Protein content of partially purified cell extract fractions from Azotobacter vinelandii (1 to 334 of 1337)

Azotobacter vinelandii is a soil bacterium that fixes nitrogen aerobically, protecting its oxygen-sensitive nitrogenase by very high respiration. Cell extracts were partially purified, in part by centrifugation to enrich large oligomeric complexes and filaments, so that the structures in them could be solved by cryo-electron microscopy and identified with the help of mass spectrometry. Material from several such preparations is combined here.

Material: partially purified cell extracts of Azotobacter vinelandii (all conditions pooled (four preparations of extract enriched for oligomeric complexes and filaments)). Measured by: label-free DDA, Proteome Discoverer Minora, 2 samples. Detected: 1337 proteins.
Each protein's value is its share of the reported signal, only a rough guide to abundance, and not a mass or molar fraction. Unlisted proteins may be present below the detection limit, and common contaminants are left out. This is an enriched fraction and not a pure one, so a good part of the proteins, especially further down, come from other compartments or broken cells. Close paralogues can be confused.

Uncharacterized protein (Avin_16040): 7.8%; ATP synthase subunit beta (atpD): 5.3%; ATP synthase subunit alpha (atpA): 5.3%; Succinate dehydrogenase flavoprotein subunit (sdhA): 3.5%; Cytochrome bd ubiquinol oxidase, subunit I (cydA): 2.7%; Oxoglutarate dehydrogenase (succinyl-transferring) (sucA): 2.6%; Outer membrane lipoprotein OprI (oprI): 2%; Dihydrolipoyllysine-residue succinyltransferase component of 2-oxoglutarate dehydrogenase complex (sucB): 1.8%.
Uncoupled NADH:quinone oxidoreductase (ndh): 1.8%; ATP synthase subunit b (atpF): 1.6%; Succinate dehydrogenase iron-sulfur subunit (sdhB): 1.5%; Small ribosomal subunit protein uS2 (rpsB): 1.5%; 60 kDa chaperonin (groL): 1.4%; Alpha-glucosidase (Avin_51780): 1.3%; Peptidyl-prolyl cis-trans isomerase (Avin_35210): 1.2%; 30S ribosomal protein S3 (rpsC): 1.1%.
Di-heme cytochrome c peroxidase, CCP_MauG family (Avin_10230): 1.1%; Peptidoglycan-associated protein (oprL): 1%; Na(+)-translocating NADH-quinone reductase subunit A (nqrA): 1%; Large ribosomal subunit protein uL2 (rplB): 0.98%; ATP synthase gamma chain (atpG): 0.94%; Major outer membrane porin OprF (oprF): 0.88%; Small ribosomal subunit protein uS12 (rpsL): 0.88%; ATP synthase subunit delta (atpH): 0.88%.
DUF4432 domain-containing protein (Avin_02460): 0.86%; Small ribosomal subunit protein uS7 (rpsG): 0.82%; Pyruvate dehydrogenase E1 component (aceE): 0.7%; VacJ-like lipoprotein (Avin_32730): 0.6%; Na(+)-translocating NADH-quinone reductase subunit C (nqrC): 0.56%; Flagellin (fliC): 0.55%; Na(+)-translocating NADH-quinone reductase subunit F (nqrF): 0.55%; HemY-like protein (Avin_47570): 0.52%.
Small ribosomal subunit protein uS4 (rpsD): 0.52%; Cytochrome c1 (petC): 0.51%; Soluble pyridine nucleotide transhydrogenase (sthA): 0.51%; Protein HflK (hflK): 0.51%; 5-methyltetrahydropteroyltriglutamate--homocysteine methyltransferase (metE): 0.49%; Small ribosomal subunit protein uS11 (rpsK): 0.49%; Organic solvent tolerance ABC efflux transporter, substrate binding protein (Avin_12870): 0.49%; 2-oxoglutarate reductase (serA): 0.47%.
Glutamine synthetase (glnA): 0.46%; Acetyltransferase component of pyruvate dehydrogenase complex (lpd): 0.45%; Peptidase M16-like protein (Avin_03530): 0.44%; Transcription termination factor Rho (rho): 0.44%; HemX-like protein (Avin_47580): 0.43%; Peptidylprolyl isomerase (ppiD): 0.43%; Glyceraldehyde-3-phosphate dehydrogenase (Avin_27210): 0.43%; Nitrogenase protein alpha chain (nifD): 0.43%.
Ion-translocating oxidoreductase complex subunit C (rnfC1): 0.42%; Ion-translocating oxidoreductase complex subunit G (rnfG1): 0.42%; 30S ribosomal protein S14 (rpsN): 0.4%; Large ribosomal subunit protein bL17 (rplQ): 0.4%; 50S ribosomal protein L22 (rplV): 0.4%; Nitrogenase molybdenum-iron protein beta chain (nifK): 0.4%; Large ribosomal subunit protein bL28 (rpmB): 0.4%; Membrane protein insertase YidC (yidC): 0.39%.
Cytochrome c oxidase, cbb3-type, subunit II (ccoO): 0.39%; DNA-directed RNA polymerase subunit beta' (rpoC): 0.38%; Protein HflC (hflC): 0.37%; Cbb3-type cytochrome c oxidase subunit (ccoP): 0.36%; Small ribosomal subunit protein uS13 (rpsM): 0.35%; Small ribosomal subunit protein uS5 (rpsE): 0.35%; Pyruvate kinase (pykA-1): 0.35%; Large ribosomal subunit protein bL19 (rplS): 0.34%.
Sec translocon accessory complex subunit YajC (yajC): 0.34%; Alpha-glucosidase (aglA-2): 0.33%; 50S ribosomal protein L14 (rplN): 0.33%; 30S ribosomal protein S1 (rpsA): 0.33%; Protein translocase subunit SecD (secD): 0.33%; Nitrogenase iron protein (nifH): 0.32%; Large ribosomal subunit protein bL21 (rplU): 0.31%; Organic solvent tolerance ABC efflux transporter, ATP binding component (Avin_12850): 0.31%.
Glucan 1,4-alpha-glucosidase (Avin_26980): 0.3%; VacJ-like lipoprotein (Avin_20570): 0.3%; Large ribosomal subunit protein uL16 (rplP): 0.29%; Cytochrome c4 (cycA): 0.27%; Serine-type D-Ala-D-Ala carboxypeptidase (dacA): 0.27%; ATP synthase epsilon chain (atpC): 0.27%; Ribonuclease E (rne): 0.26%; Large ribosomal subunit protein uL4 (rplD): 0.26%.
Large ribosomal subunit protein uL1 (rplA): 0.26%; LppC lipoprotein (Avin_13140): 0.25%; Cytochrome bd ubiquinol oxidase, subunit II (cydB): 0.25%; NADH-quinone oxidoreductase subunit C/D (nuoC): 0.25%; Small ribosomal subunit protein bS6 (rpsF): 0.25%; OmpA family protein (Avin_41140): 0.25%; Small ribosomal subunit protein uS9 (rpsI): 0.25%; Peptidase M16-like protein (Avin_03520): 0.25%.
ATP synthase subunit a (atpB): 0.24%; 50S ribosomal protein L3 (rplC): 0.23%; Small ribosomal subunit protein bS21 (rpsU): 0.23%; Small ribosomal subunit protein uS19 (rpsS): 0.23%; ATP-dependent zinc metalloprotease FtsH (ftsH1): 0.23%; DUF2333 domain-containing protein (Avin_06990): 0.22%; Protein translocase subunit SecA (secA): 0.22%; Regulatory protein (Avin_47540): 0.22%.
MscS Mechanosensitive ion channel protein (Avin_45100): 0.21%; Cation/acetate symporter ActP (actP): 0.21%; Large ribosomal subunit protein bL20 (rplT): 0.21%; DNA-directed RNA polymerase subunit beta (rpoB): 0.21%; Aconitate hydratase B (acnB): 0.21%; DUF877 family protein (Avin_50810): 0.2%; Aspartyl/Asparaginyl beta-hydroxylase family protein (Avin_44380): 0.2%; CDP-alcohol phosphatidyltransferase (Avin_44350): 0.2%.
Large ribosomal subunit protein bL12 (rplL): 0.2%; Ubiquinol-cytochrome c reductase iron-sulfur subunit (petA): 0.2%; Fructose phosphotransferase system IIBC component (fruA): 0.19%; Polyphosphate kinase-2-related domain-containing protein (Avin_34920): 0.19%; Lipoprotein (Avin_00340): 0.19%; Tol-Pal system protein TolB (tolB): 0.19%; Putrescine-binding periplasmic protein (potF): 0.18%; Siderophore biosynthesis protein, IucA/IucC family (Avin_09330): 0.18%.
Small ribosomal subunit protein bS18 (rpsR): 0.18%; Cytochrome-c oxidase (ccoN): 0.18%; YfgM-like protein (Avin_40270): 0.18%; Large ribosomal subunit protein uL15 (rplO): 0.18%; Large ribosomal subunit protein uL13 (rplM): 0.17%; Electron transfer flavoprotein-ubiquinone oxidoreductase (Avin_15160): 0.17%; Large ribosomal subunit protein uL18 (rplR): 0.17%; Large ribosomal subunit protein uL5 (rplE): 0.17%.
Small ribosomal subunit protein uS15 (rpsO): 0.17%; Probable malate:quinone oxidoreductase (mqo): 0.16%; Large ribosomal subunit protein uL10 (rplJ): 0.16%; Peptidase_M75 domain-containing protein (Avin_37840): 0.16%; Periplasmic serine endoprotease DegP-like (mucD): 0.16%; CobN/magnesium chelatase family protein (Avin_27480): 0.16%; Inactive transglutaminase fused to 7 transmembrane helices (Avin_23180): 0.15%; Lipoprotein (Avin_41320): 0.15%.
Succinate dehydrogenase hydrophobic membrane anchor subunit (sdhD): 0.15%; DUF2066 domain-containing protein (Avin_36880): 0.14%; Organic solvent tolerance ABC efflux transporter, auxiliary component (Avin_12880): 0.14%; TonB-dependent receptor (Avin_13940): 0.14%; 30S ribosomal protein S8 (Avin_06390): 0.14%; Biopolymer transport protein ExbB (Avin_10630): 0.14%; Large ribosomal subunit protein uL11 (rplK): 0.13%; Cob(II)alamin adenosyltransferase (btuB): 0.13%.
Small ribosomal subunit protein bS20 (rpsT): 0.13%; Membrane bound nickel-dependent hydrogenase, large subunit, HoxG (hoxG): 0.13%; ATP-dependent RNA helicase, DEAD box family (Avin_03540): 0.13%; Small ribosomal subunit protein uS17 (rpsQ): 0.13%; Aspartyl/Asparaginyl beta-hydroxylase family protein (Avin_44410): 0.12%; Cytochrome c biogenesis protein (cycH): 0.12%; Glycosyl transferase, family 2 (Avin_15980): 0.12%; Acetolactate synthase (ilvI): 0.12%.
Protein-export membrane protein SecG (secG): 0.12%; L-fucose: permease (fucP): 0.12%; LPS-assembly lipoprotein LptE (lptE): 0.11%; Peptidase_M75 domain-containing protein (Avin_37860): 0.11%; Glucose-6-phosphate isomerase (pgi-1): 0.11%; Intermembrane phospholipid transport system permease protein MlaE (Avin_12860): 0.11%; Aminomethyltransferase (Avin_20690): 0.11%; Rhodanese-like protein (Avin_04680): 0.1%.
Peptidase S49, SppA (Avin_14850): 0.1%; Type VI secretion system contractile sheath small subunit (Avin_50800): 0.1%; Elongation factor Tu (tuf): 0.1%; Glycosyl transferase, family 2 (Avin_39140): 0.099%; Large ribosomal subunit protein bL27 (rpmA): 0.098%; Cytochrome b (petB): 0.097%; Large ribosomal subunit protein bL9 (rplI): 0.097%; Ubiquinone/menaquinone biosynthesis C-methyltransferase UbiE (ubiE): 0.096%.
Large ribosomal subunit protein bL35 (rpmI): 0.094%; Large ribosomal subunit protein uL29 (rpmC): 0.093%; AsmA domain-containing protein (Avin_04540): 0.091%; Siderophore biosynthesis protein, IucA/IucC family (Avin_09310): 0.091%; Lipopolysaccharide export system ATP-binding protein LptB (lptB): 0.091%; Methyl accepting chemotaxis sensory transducer (Avin_24370): 0.091%; Cytochrome c5 protein (cycB): 0.089%; Large ribosomal subunit protein bL25 (rplY): 0.089%.
Methyl accepting chemotaxis sensory transducer (Avin_27960): 0.088%; Ion-translocating oxidoreductase complex subunit B (rnfB1): 0.088%; STAS family protein (Avin_12890): 0.086%; Agarase (agaA): 0.084%; Glycerophosphoryl diester phosphodiesterase (Avin_14680): 0.084%; Glucokinase (glk-2): 0.083%; Ribonuclease R (rnr): 0.082%; DUF4115 domain-containing protein (Avin_40300): 0.081%.
MoaA, NifB, PqqE, radical SAM superfamily protein (Avin_20660): 0.081%; LPS-assembly protein LptD (lptD): 0.08%; Carbon starvation protein (cstA): 0.08%; Carbamoyltransferase (Avin_44800): 0.08%; Flagella-associated GTP-binding protein (flhF): 0.079%; Cytochrome c oxidase accessory protein CcoG (ccoG): 0.079%; DUF485 domain-containing protein (Avin_35040): 0.079%; Lipoprotein (Avin_00870): 0.079%.
SPOR domain-containing protein (Avin_45230): 0.078%; Signal peptidase I (lepB): 0.078%; Mce/MlaD domain-containing protein (Avin_42450): 0.078%; ABC_trans_aux domain-containing protein (Avin_43450): 0.077%; 50S ribosomal protein L6 (Avin_06400): 0.077%; Squalene-hopene cyclase (Avin_20760): 0.077%; Lipopolysaccharide biosynthetic protein (lpxO): 0.077%; Hydrogenase (acceptor) (hoxK): 0.076%.
Dihydrolipoyl dehydrogenase (lpdA): 0.074%; Outer membrane protein assembly factor BamB (bamB): 0.072%; Tol-Pal system protein TolQ (tolQ): 0.072%; Large ribosomal subunit protein uL24 (rplX): 0.072%; Transcriptional regulator MvaT (mvaT): 0.071%; Flagellar M-ring protein (fliF): 0.07%; PepSY-associated TM helix domain protein (Avin_36970): 0.07%; Lipid-A-disaccharide synthase (lpxB): 0.069%.
Peptidase, S49 family (Avin_27550): 0.068%; C-terminal peptidase, S41A subfamily (Avin_35170): 0.067%; Ferrous iron transport protein B (feoB2): 0.066%; Oxidoreductase molybdopterin-binding subunit, IorB-related (Avin_25840): 0.065%; DNA-directed RNA polymerase subunit alpha (rpoA): 0.065%; Na(+)-translocating NADH-quinone reductase subunit B (nqrB): 0.063%; Bacterial chemotaxis sensory transducer (Avin_27970): 0.062%; Protein RnfH (rnfH): 0.061%.
Multidrug efflux pump membrane fusion protein (Avin_51550): 0.061%; Phosphatidylserine decarboxylase proenzyme (psd): 0.059%; Cobalamin synthesis protein (Avin_22980): 0.058%; UDP-N-acetylglucosamine--N-acetylmuramyl-(pentapeptide) pyrophosphoryl-undecaprenol N-acetylglucosamine transferase (murG): 0.057%; Molybdenum storage protein subunit alpha (mosA): 0.057%; Proton/sucrose symporter (scrT): 0.056%; Ferredoxin--NADP reductase (fpr1): 0.056%; Efflux pump membrane transporter (Avin_51560): 0.056%.
Aldo/Keto reductase with a Twin-arginine translocation pathway signal (Avin_33900): 0.055%; NADH-quinone oxidoreductase subunit B (nuoB): 0.055%; Carboxyl-terminal protease S41A (Avin_04640): 0.055%; FimV N-terminal domain-containing protein (Avin_34230): 0.055%; Peptidylprolyl isomerase (nifM): 0.054%; BON domain-containing protein (Avin_13110): 0.054%; Outer membrane protein assembly factor BamA (bamA): 0.054%; Small ribosomal subunit protein uS10 (rpsJ): 0.053%.
Large ribosomal subunit protein uL23 (rplW): 0.053%; Translation initiation factor IF-3 (infC): 0.052%; NADH-quinone oxidoreductase subunit I (nuoI): 0.052%; ABC transporter, ATP binding component (Avin_29680): 0.052%; Probable protein kinase UbiB (ubiB): 0.051%; ATP-dependent zinc metalloprotease FtsH (ftsH): 0.051%; FAD:protein FMN transferase (apbE): 0.051%; Lipoprotein (Avin_35330): 0.05%.
Catalase-peroxidase (katG): 0.05%; Squalene/phytoene synthase (Avin_20770): 0.049%; Chaperone protein DnaJ (dnaJ): 0.049%; Ribose-phosphate pyrophosphokinase (prs): 0.048%; ATP-dependent lipid A-core flippase (msbA): 0.048%; Glycosyl transferase, family 2 (Avin_16010): 0.048%; Cytochrome c-type biogenesis protein (ccmH): 0.047%; Translation initiation factor IF-2 (infB): 0.047%.
Cellulose synthase catalytic subunit (bcsAB): 0.045%; Protein-export membrane protein SecF (secF): 0.043%; Biopolymer transport protein ExbD (Avin_10620): 0.042%; ABC transporter, ATP binding component (Avin_03370): 0.042%; Lipopolysaccharide core biosynthesis protein (waaG): 0.04%; Outer membrane chaperone Skp (ompH): 0.04%; Outer-membrane lipoprotein LolB (lolB): 0.04%; Enolase (eno-1): 0.04%.
DNA helicase (Avin_39740): 0.04%; Flagellar biosynthesis protein FlhA (flhA): 0.039%; IcmF-related_N domain-containing protein (Avin_50760): 0.039%; Sucrose isomerase (Avin_08330): 0.038%; Uncharacterized protein (Avin_44420): 0.038%; ABC transporter, ATP binding component (Avin_15500): 0.038%; Membrane transport protein MMPL domain-containing protein (Avin_20740): 0.038%; Ketol-acid reductoisomerase (NADP(+)) (ilvC): 0.037%.
Integral membrane protein, YccS/YhfK family (Avin_05690): 0.037%; Outer membrane protein assembly factor BamD (comL): 0.037%; Magnesium transporter MgtE (mgtE): 0.037%; Chromosome partition ParA (parA): 0.037%; ATP-binding protein Uup (uup): 0.037%; Molybdenum storage protein subunit beta (mosB): 0.037%; DD-transpeptidase (ponA): 0.037%; DUF748 domain-containing protein (Avin_42760): 0.036%.
Cell shape-determining protein MreB (mreB): 0.035%; Serine/threonine protein kinase (Avin_44810): 0.035%; Cell division protein FtsA (ftsA): 0.035%; Lytic murein transglycosylase (Avin_08490): 0.035%; Secretion protein, HlyD family (Avin_28820): 0.035%; Ion-translocating oxidoreductase complex subunit D (rnfD1): 0.034%; Cytochrome c-type biogenesis protein CcmF (ccmF): 0.034%; Lipoprotein (Avin_07250): 0.034%.
ATPase (Avin_37810): 0.034%; General secretion pathway protein D (gspD): 0.034%; Spermidine/putrescine import ATP-binding protein PotA (potG): 0.033%; Argininosuccinate synthase (argG): 0.033%; Potassium proton antiporter (Avin_10490): 0.033%; Peptidoglycan D,D-transpeptidase FtsI (ftsI): 0.033%; ATP-dependent RNA helicase DeaD (deaD): 0.033%; AAA_31 domain-containing protein (Avin_45160): 0.033%.
Type II secretion system core protein G (gspG2): 0.033%; Endolytic peptidoglycan transglycosylase RlpA (rlpA): 0.033%; Cytochrome C biogenesis protein (ccmG): 0.033%; Large ribosomal subunit protein uL30 (rpmD): 0.032%; Glutamate synthase (Avin_25670): 0.032%; ATP-grasp domain-containing protein (Avin_23170): 0.032%; Mig-14 family protein (Avin_44700): 0.032%; Phosphate import ATP-binding protein PstB (pstB): 0.031%.
UPF0313 protein Avin_07700 (Avin_07700): 0.031%; Intracellular signalling protein with diguanylate cyclase and phosphodiesterase activities (Avin_11600): 0.031%; Transglutaminase domain protein (Avin_04320): 0.031%; Elongation factor P (efp): 0.031%; DNA mismatch repair protein MutL (mutL): 0.03%; Protein translocase subunit SecY (secY): 0.03%; Recombination-associated protein RdgC (rdgC): 0.03%; Carboxylesterase EstC (estC): 0.03%.
Elongation factor G (fusA): 0.03%; Cell division protein ZapE (zapE): 0.03%; Zinc metalloprotease (mucP): 0.03%; Sec-independent protein translocase protein TatA (tatA): 0.029%; Sporulation related repeat protein (Avin_34170): 0.029%; Sulphate transporter (Avin_17900): 0.029%; Glucose/galactose transporter protein (gluP): 0.028%; PfkB-family carbohydrate kinase (Avin_17670): 0.028%.
Acriflavin resistance protein, AcrB/AcrD/AcrF family (Avin_28810): 0.028%; Small ribosomal subunit protein bS16 (rpsP): 0.028%; Biotin carboxylase (accC): 0.028%; Acetolactate synthase (ilvH): 0.028%; Ion-translocating oxidoreductase complex subunit E (rnfE): 0.027%; Isoleucine--tRNA ligase (ileS): 0.027%; Protein TonB (tonB): 0.027%; Chaperone SurA (surA): 0.026%.
Flavodoxin 1 (Avin_45950): 0.026%; Lipoprotein releasing system, transmembrane protein (lolC): 0.026%; Cytochrome c-type biogenesis protein CcmE (ccmE): 0.025%; Ubiquinone biosynthesis hydroxylase UbiF protein (ubiF): 0.025%; ABC trasporter substrate binding protein (Avin_26140): 0.025%; NADH-quinone oxidoreductase (nuoG): 0.025%; LPA acyltransferase protein (hdtS): 0.025%; Superfamily I DNA and RNA helicases and helicase subunits-related protein (Avin_51880): 0.025%.
GTPase Der (der): 0.025%; Cytochrome c oxidase accessory protein CcoH (ccoH): 0.025%; Glucans biosynthesis glucosyltransferase H (mdoH2): 0.024%; Outer membrane lipoprotein (Avin_19520): 0.024%; Flavin-containing mono amine oxidase (Avin_03220): 0.024%; Lipoprotein NlpD (nlpD): 0.024%; Lipopolysaccharide export system protein LptA (lptA): 0.024%; Type 2A encapsulin shell protein SrpI-like domain-containing protein (Avin_16680): 0.024%.
Peptidase M48, Ste24p family (Avin_41270): 0.024%; Cobalamin biosynthesis protein CobD (cobD): 0.023%; DSBA oxidoreductase (Avin_34850): 0.023%; Octanoyltransferase (lipB): 0.023%; Aerotaxis receptor Aer (Avin_24380): 0.023%; DUF883 domain-containing protein (Avin_18990): 0.023%.

Apart from an uncharacterized protein at the top, membrane complexes lead the list: ATP synthase, succinate dehydrogenase, cytochrome bd oxidase, the uncoupled NADH dehydrogenase and the sodium-pumping NQR complex, together with outer membrane proteins OprI, OprF and OprL. This suggests membranes co-sedimented with the enriched complexes, so the fraction should not be read as a whole-cell proteome. Flagellin, the soluble transhydrogenase SthA, glutamine synthetase and the nitrogenase alpha chain are also detected.